SAUSA300_1710 – Putative lysophospholipase, Staphylococcus aureus

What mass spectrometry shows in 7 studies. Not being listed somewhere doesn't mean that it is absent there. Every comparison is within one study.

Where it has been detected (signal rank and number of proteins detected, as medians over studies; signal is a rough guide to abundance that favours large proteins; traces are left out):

* cultured cells; #580 of 1400 (6 studies, 440 to 700)

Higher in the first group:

* Staphylococcus aureus USA300 Lac (JE2) cells | 6 µM L15 (5 h) vs DMSO | 1.6-fold (n=4)
* Staphylococcus aureus JE2 (MRSA) cultures grown on agar | growth in milk vs growth on BHI | 2.5-fold (n=5)